Title: Positive-mode lipid species of parental MDA-MB-231 human breast cancer cells

Lipids from parental MDA-MB-231 triple-negative breast cancer cells were taken from the chloroform phase of a Folch-type extraction. They were analysed by direct-infusion nanoelectrospray mass spectrometry in positive ion mode, which mainly detects phosphatidylcholines and some ethanolamine plasmalogens.

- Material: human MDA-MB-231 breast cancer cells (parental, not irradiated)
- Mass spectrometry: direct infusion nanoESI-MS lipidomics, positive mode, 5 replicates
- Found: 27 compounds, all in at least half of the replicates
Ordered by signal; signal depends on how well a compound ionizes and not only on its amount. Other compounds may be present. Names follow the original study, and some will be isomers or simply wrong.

- PC 18:1_18:1
- PC 16:0/18:1
- PC 16:0_16:1
- PC 18:0_20:0
- PC 16:1_18:1
- PC 16:0_16:0
- PE P-16:0_20:4
- PC 16:0_20:3
- PC 16:0/18:0
- PC 16:0_20:4
- PC P-18:2_20:0
- PC 14:0_16:0
- PC 18:0_20:1
- PE P-16:0_22:6
- PC 18:1_20:4
- PC 18:0_20:4
- PE 18:1/18:1
- PC 18:0/18:0
- PE P-16:0_22:5
- PC 18:1_22:5
- PC 18:1_22:6
- PC 18:0_20:2
- PE P-18:0_22:6
- PC 18:0/20:3
- PC 18:1_22:1
- PC 18:1_22:2
- PC 18:1_22:0

Phosphatidylcholines with 16:0 and 18:1 chains, such as PC 18:1_18:1 and PC 16:0/18:1, dominate, as is typical of membranes of cultured mammalian cells. With direct infusion there is no chromatographic separation, so species of equal mass cannot be told apart and the chain assignments are tentative.